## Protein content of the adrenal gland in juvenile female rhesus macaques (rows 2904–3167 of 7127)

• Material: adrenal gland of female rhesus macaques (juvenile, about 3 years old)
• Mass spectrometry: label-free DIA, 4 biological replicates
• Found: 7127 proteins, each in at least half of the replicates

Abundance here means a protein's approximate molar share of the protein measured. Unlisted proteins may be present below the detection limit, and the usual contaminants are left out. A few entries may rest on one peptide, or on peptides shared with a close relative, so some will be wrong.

Rank	Gene or accession	Protein name	Share (ppm)	Seen in
2904	EGK_02132	Translin-associated protein X	17	4/4
2905	DLG2	Discs large MAGUK scaffold protein 2	17	4/4
2906	NAGLU	Alpha-N-acetylglucosaminidase	17	4/4
2907	EIF2AK2	Interferon-induced, double-stranded RNA-activated protein kinase	17	4/4
2908	HPSE	Heparanase	17	4/4
2909	LUC7L	LUC7 like	17	4/4
2910	ALG11	GDP-Man:Man(3)GlcNAc(2)-PP-Dol alpha-1,2-mannosyltransferase	17	4/4
2911	PTPMT1	Phosphatidylglycerophosphatase and protein-tyrosine phosphatase 1	17	4/4
2912	WDR5	WD repeat domain 5	17	4/4
2913	GCAT	Glycine C-acetyltransferase	17	4/4
2914	A0A1D5QTZ1		17	4/4
2915	COMMD1	COMM domain-containing protein 1	17	4/4
2916	LOC100425930	Tryptase delta 1	17	3/4
2917	F6ZD52		17	4/4
2918	A0A1D5QW71		17	4/4
2919	AMPD3	AMP deaminase	17	4/4
2920	A0A1D5Q2E5		17	4/4
2921	AASDHPPT	L-aminoadipate-semialdehyde dehydrogenase-phosphopantetheinyl transferase	17	4/4
2922	MRPL28	Large ribosomal subunit protein bL28m	17	4/4
2923	H1-10	H1.10 linker histone	17	4/4
2924	LSP1	Lymphocyte specific protein 1	17	4/4
2925	PTP4A1	protein-tyrosine-phosphatase	17	4/4
2926	TCEAL5	Transcription elongation factor A protein-like 5	17	3/4
2927	CHCHD7	Coiled-coil-helix-coiled-coil-helix domain-containing protein 7	17	4/4
2928	PRPF40A	Pre-mRNA-processing factor 40 homolog A	17	4/4
2929	PPM1F	Protein phosphatase 1F	17	4/4
2930	ACTR10	Actin-related protein 10	17	4/4
2931	RNASE6	Ribonuclease K6	17	4/4
2932	A0A1D5QUX9		17	3/4
2933	F6WN61		17	4/4
2934	LOC716161	Thymidine phosphorylase	17	4/4
2935	TJP2	Tight junction protein 2	17	4/4
2936	A0A1D5R7V7		17	4/4
2937	A0A1D5Q7N3		17	3/4
2938	F7GSN5		17	4/4
2939	ZC3H7B	Zinc finger CCCH-type containing 7B	17	4/4
2940	MAMDC2	MAM domain-containing protein 2	17	4/4
2941	SMAP1	Succinate dehydrogenase complex assembly factor 4	17	4/4
2942	ATG3	Ubiquitin-like-conjugating enzyme ATG3	17	4/4
2943	NXN	Nucleoredoxin	17	4/4
2944	A0A1D5QWA3		17	4/4
2945	RAP1GDS1	Rap1 GTPase-GDP dissociation stimulator 1	17	4/4
2946	A0A1D5QN08		17	4/4
2947	PFDN4	Prefoldin subunit 4	17	4/4
2948	ALDH16A1	Aldehyde dehydrogenase family 16 member A1	17	4/4
2949	RPRD1A	Regulation of nuclear pre-mRNA domain-containing protein	17	4/4
2950	PHYH	Phytanoyl-CoA dioxygenase, peroxisomal	17	4/4
2951	A0A1D5RJA3		17	4/4
2952	EPS8	Epidermal growth factor receptor kinase substrate 8	17	4/4
2953	SRPRA	Signal recognition particle receptor subunit alpha	17	4/4
2954	CDC42BPB	Serine/threonine-protein kinase MRCK beta	17	4/4
2955	SORBS1	Sorbin and SH3 domain containing 1	17	4/4
2956	ICAM1	Intercellular adhesion molecule 1	17	4/4
2957	UBLCP1	Ubiquitin-like domain-containing CTD phosphatase 1	17	4/4
2958	EGK_11636	Aminomethyltransferase	17	4/4
2959	EGK_12249	NCBP2 antisense 2 (head to head)	17	4/4
2960	LAMC3	Laminin subunit gamma-3	17	3/4
2961	DYNLT1	Dynein light chain Tctex-type 1	17	4/4
2962	MRPS18A	Large ribosomal subunit protein mL66	17	4/4
2963	RAPGEF2	Rap guanine nucleotide exchange factor 2	17	4/4
2964	RBM17	Splicing factor 45	17	4/4
2965	ACOX1	Acyl-coenzyme A oxidase	17	4/4
2966	F6XPG7		17	4/4
2967	ALG5	Dolichyl-phosphate beta-glucosyltransferase	17	4/4
2968	A0A1D5QLS5		17	4/4
2969	DST	Dystonin	17	4/4
2970	CHCHD1	Coiled-coil-helix-coiled-coil-helix domain containing 1	17	4/4
2971	FADS2	Acyl-CoA 6-desaturase	17	4/4
2972	FAF1	Fas associated factor 1	17	4/4
2973	F7CM14		17	4/4
2974	EGK_15423	Histone deacetylase	17	4/4
2975	USP4	Ubiquitin carboxyl-terminal hydrolase	17	4/4
2976	CRBN	Protein cereblon	17	4/4
2977	A0A1D5Q8K6		17	4/4
2978	EGK_03995	Rabenosyn, RAB effector	17	4/4
2979	A0A1D5RB13		17	4/4
2980	SEPHS1	Selenide, water dikinase 1	17	4/4
2981	NUP43	Nucleoporin 43	17	4/4
2982	A0A1D5RCC5		17	4/4
2983	EEF1AKMT4	EEF1AKMT4-ECE2 readthrough transcript protein	17	3/4
2984	ZSCAN18	Zinc finger and SCAN domain containing 18	17	4/4
2985	F6ZVW9		17	3/4
2986	BTF3	Transcription factor BTF3	17	4/4
2987	BCS1L	Mitochondrial chaperone BCS1	17	4/4
2988	F6QXH9		17	4/4
2989	A0A1D5QJY8		17	3/4
2990	SELENOT	Selenoprotein T	17	3/4
2991	SUN2	SUN domain-containing protein 2 isoform b	16	4/4
2992	HDHD5	Haloacid dehalogenase-like hydrolase domain-containing 5	16	4/4
2993	MBLAC2	Acyl-coenzyme A thioesterase MBLAC2	16	4/4
2994	EGK_09570	Rho-associated protein kinase 1	16	4/4
2995	PAK1	non-specific serine/threonine protein kinase	16	4/4
2996	UBE3A	Ubiquitin-protein ligase E3A	16	4/4
2997	BCCIP	BRCA2 and CDKN1A interacting protein	16	4/4
2998	EXT2	1-aminocyclopropane-1-carboxylate synthase-like protein 1	16	4/4
2999	RANBP3	Ran-binding protein 3	16	4/4
3000	F6XY31		16	4/4
3001	F7AX91		16	4/4
3002	DHRS7	Dehydrogenase/reductase SDR family member 7	16	4/4
3003	SYNM	Synemin isoform A	16	4/4
3004	ARFGAP3	ADP-ribosylation factor GTPase-activating protein 3	16	4/4
3005	VPS4A	Beta-2-syntrophin	16	4/4
3006	RAD50	DNA repair protein RAD50	16	4/4
3007	PPP2R5C	Serine/threonine-protein phosphatase 2A 56 kDa regulatory subunit	16	4/4
3008	CDK5	Cyclin-dependent kinase 5	16	4/4
3009	BAX	Apoptosis regulator BAX	16	3/4
3010	PDS5B	PDS5 cohesin associated factor B	16	4/4
3011	NUCB2	Nucleobindin-2	16	4/4
3012	F7B1A3		16	3/4
3013	A0A1D5RDU0		16	4/4
3014	PNN	Pinin	16	4/4
3015	ABCB11	Bile salt export pump	16	3/4
3016	A0A1D5Q2F0		16	4/4
3017	EGK_09586	Laminin subunit alpha-3	16	4/4
3018	SPTLC1	Serine palmitoyltransferase 1	16	4/4
3019	F7GBC7		16	4/4
3020	CCDC124	Coiled-coil domain containing 124	16	4/4
3021	LCLAT1	Lysocardiolipin acyltransferase 1	16	3/4
3022	F6UQ65		16	4/4
3023	PPIC	Peptidyl-prolyl cis-trans isomerase	16	4/4
3024	A0A1D5QAY6		16	4/4
3025	FBXL16	F-box/LRR-repeat protein 16	16	2/4
3026	NECAP2	NECAP endocytosis associated 2	16	4/4
3027	ALOX5AP	Arachidonate 5-lipoxygenase-activating protein	16	4/4
3028	COQ5	2-methoxy-6-polyprenyl-1,4-benzoquinol methylase, mitochondrial	16	4/4
3029	OLFML3	Homeodomain interacting protein kinase 1	16	4/4
3030	ACAD10	Acyl-CoA dehydrogenase family member 10 isoform b	16	4/4
3031	SP140	SP140 nuclear body protein	16	4/4
3032	ZYG11B	Protein zyg-11 homolog B	16	3/4
3033	CD38	ADP-ribosyl cyclase/cyclic ADP-ribose hydrolase 1	16	4/4
3034	F7HKB4		16	4/4
3035	TRIM56	E3 ubiquitin-protein ligase TRIM56	16	4/4
3036	ALDH1A3	Aldehyde dehydrogenase 1 family member A3	16	4/4
3037	ITSN1	Intersectin-1	16	4/4
3038	PFKL	ATP-dependent 6-phosphofructokinase	16	4/4
3039	A0A1D5R1Z9		16	3/4
3040	MRPL44	Large ribosomal subunit protein mL44	16	4/4
3041	F7HQL2		16	4/4
3042	A0A1D5QQ67		16	4/4
3043	DYNC1I2	Cytoplasmic dynein 1 intermediate chain 2	16	4/4
3044	F7EVE2		16	4/4
3045	DENND4C	DENN domain containing 4C	16	4/4
3046	U2AF1	U2 small nuclear RNA auxiliary factor 1	16	4/4
3047	C2CD2	C2 calcium dependent domain containing 2	16	4/4
3048	GBA	Glucosylceramidase	16	4/4
3049	TLE1	TLE family member 1, transcriptional corepressor	16	4/4
3050	NHLRC2	NHL repeat-containing protein 2	16	4/4
3051	F6T381		16	4/4
3052	WDR37	WD repeat-containing protein 37	16	4/4
3053	F6QED1		16	3/4
3054	EGK_01630	Transport and Golgi organization protein 1 homolog	16	3/4
3055	F6WW12		16	4/4
3056	F7GX71		16	4/4
3057	F6YLF6		16	4/4
3058	WASH1	WAS protein family homolog 1	16	4/4
3059	CPVL	Carboxypeptidase	16	4/4
3060	SERPINB6	Serpin B6	16	4/4
3061	I2CY78		16	4/4
3062	CCDC51	Coiled-coil domain containing 51	16	4/4
3063	A0A1D5Q4D0		16	4/4
3064	GPHN	Gephyrin	16	4/4
3065	CD2AP	CD2 associated protein	16	4/4
3066	C1QC	Complement C1q C chain	16	4/4
3067	BZW2	eIF5-mimic protein 1	16	4/4
3068	EGK_17385	Complex I intermediate-associated protein 30, mitochondrial	16	4/4
3069	FCGR2B	Low affinity immunoglobulin gamma Fc region receptor III-A	16	4/4
3070	LCMT1	Leucine carboxyl methyltransferase 1	16	4/4
3071	SIRPA	Tyrosine-protein phosphatase non-receptor type substrate 1	16	4/4
3072	F7HNJ3		16	2/4
3073	F6Z9D7		16	4/4
3074	EGK_19726	SEC24 homolog C, COPII coat complex component	16	4/4
3075	MAP1S	Microtubule-associated protein 1S	16	4/4
3076	CNOT1	CCR4-NOT transcription complex subunit 1	16	4/4
3077	DDX19A	RNA helicase	16	4/4
3078	AKT1	RAC-alpha serine/threonine-protein kinase	16	4/4
3079	ACAP2	Arf-GAP with coiled-coil, ANK repeat and PH domain-containing protein	16	4/4
3080	CAMK2D	calcium/calmodulin-dependent protein kinase	16	4/4
3081	CSNK1D	non-specific serine/threonine protein kinase	16	4/4
3082	EMC3	ER membrane protein complex subunit 3	16	4/4
3083	A0A1D5RII2		16	3/4
3084	NUP50	Nuclear pore complex protein Nup50	16	4/4
3085	NUDT16L1	Tudor-interacting repair regulator protein	16	4/4
3086	SDF4	45 kDa calcium-binding protein	16	4/4
3087	MRPS26	Small ribosomal subunit protein mS26	16	4/4
3088	EGK_10300	Plasmalemma vesicle protein 1	16	4/4
3089	ATP1A3	Sodium/potassium-transporting ATPase subunit alpha	16	4/4
3090	EGK_11654	Transmembrane prolyl 4-hydroxylase	16	4/4
3091	A0A1D5QKY0		16	4/4
3092	CD151	Tetraspanin	16	4/4
3093	EGK_13191	1-acyl-sn-glycerol-3-phosphate acyltransferase gamma	16	4/4
3094	A0A1D5Q2L2		16	4/4
3095	EGK_04022	Selenocysteine-specific elongation factor	16	4/4
3096	COMMD9	COMM domain containing 9	16	4/4
3097	USP47	Ubiquitin carboxyl-terminal hydrolase 47	16	4/4
3098	A0A1D5RKM3		16	4/4
3099	NT5C2	Cytosolic purine 5'-nucleotidase	16	4/4
3100	ARHGAP21	Rho GTPase-activating protein 21	16	4/4
3101	ZMPSTE24	CAAX prenyl protease	16	4/4
3102	CSTF2	Cleavage stimulation factor subunit 2	16	4/4
3103	EGK_02851	Ig-like domain-containing protein	16	4/4
3104	EGK_05213	Latent-transforming growth factor beta-binding protein 1	16	3/4
3105	EGK_07132	39S ribosomal protein L41, mitochondrial	16	4/4
3106	DNAJB4	DnaJ heat shock protein family (Hsp40) member B4	16	4/4
3107	PON1	Paraoxonase	16	3/4
3108	F6WAX7		16	4/4
3109	EGK_19777	ATP-dependent RNA helicase SUPV3L1, mitochondrial	15	4/4
3110	COMMD3	COMM domain-containing protein 3	15	4/4
3111	LTC4S	Leukotriene C4 synthase	15	4/4
3112	EGK_13993	Immediate early response 3-interacting protein 1	15	4/4
3113	RUSF1	RUS family member 1	15	4/4
3114	VCAN	Versican core protein	15	4/4
3115	PDLIM7	PDZ and LIM domain protein 7	15	4/4
3116	F7H7B1		15	4/4
3117	COL28A1	Collagen alpha-1(XXVIII) chain	15	4/4
3118	INTS11	Dishevelled segment polarity protein 1	15	3/4
3119	SEC24B	SEC24 homolog B, COPII coat complex component	15	4/4
3120	WIPF1	WAS/WASL interacting protein family member 1	15	4/4
3121	PLEKHA5	Pleckstrin homology domain containing A5	15	4/4
3122	EGK_18525	polynucleotide adenylyltransferase	15	4/4
3123	VPS25	Vacuolar protein-sorting-associated protein 25	15	4/4
3124	LARS2	leucine--tRNA ligase	15	4/4
3125	STX5	Syntaxin-5	15	4/4
3126	LTBP1	Latent-transforming growth factor beta-binding protein 1	15	4/4
3127	AHNAK2	Protein AHNAK2	15	4/4
3128	ADO	2-aminoethanethiol dioxygenase	15	4/4
3129	F6QTE6		15	3/4
3130	MICAL1	[F-actin]-monooxygenase MICAL1	15	4/4
3131	HDAC6	Protein deacetylase HDAC6	15	4/4
3132	B3GAT3	Galactosylgalactosylxylosylprotein 3-beta-glucuronosyltransferase	15	4/4
3133	A0A1D5QKQ0		15	4/4
3134	F7FXC0		15	4/4
3135	ANO6	Anoctamin	15	4/4
3136	A0A1D5Q311		15	4/4
3137	F7GVM8		15	4/4
3138	RAB24	Ras-related protein Rab-24	15	4/4
3139	RP2	Protein XRP2	15	4/4
3140	A0A1D5RJM4		15	4/4
3141	A0A1D5Q6B5		15	4/4
3142	CYP20A1	Cytochrome P450 family 20 subfamily A member 1	15	4/4
3143	HSPA12B	Heat shock protein family A (Hsp70) member 12B	15	4/4
3144	GGACT	Gamma-glutamylaminecyclotransferase	15	3/4
3145	RABIF	Guanine nucleotide exchange factor MSS4	15	4/4
3146	LGALSL	Galectin	15	4/4
3147	MRPS31	Small ribosomal subunit protein mS31	15	4/4
3148	F7BNM4		15	4/4
3149	SUPT4H1	Transcription elongation factor SPT4	15	4/4
3150	EGK_10303	Transmembrane protein 221	15	4/4
3151	EGK_15253	Monofunctional C1-tetrahydrofolate synthase, mitochondrial	15	4/4
3152	MAN2B1	Alpha-mannosidase	15	4/4
3153	F7H0J5		15	4/4
3154	A0A1D5RKZ4		15	4/4
3155	ZNF514	Small ribosomal subunit protein uS5m	15	4/4
3156	NDRG1	N-myc downstream regulated 1	15	4/4
3157	SELENOF	Selenoprotein F	15	3/4
3158	LOC719262	DNA polymerase	15	4/4
3159	NUP188	Nucleoporin NUP188	15	4/4
3160	EXOSC6	Exosome complex component MTR3	15	4/4
3161	RAVER1	Ribonucleoprotein PTB-binding 1	15	4/4
3162	MRPL46	Large ribosomal subunit protein mL46	15	4/4
3163	A0A1D5R5B2		15	4/4
3164	AKAP1	A-kinase anchor protein 1, mitochondrial	15	4/4
3165	LOC106994601	Signal peptide peptidase like 2B	15	3/4
3166	POLR2G	DNA-directed RNA polymerase subunit	15	4/4
3167	ABRACL	Costars family protein ABRACL	15	4/4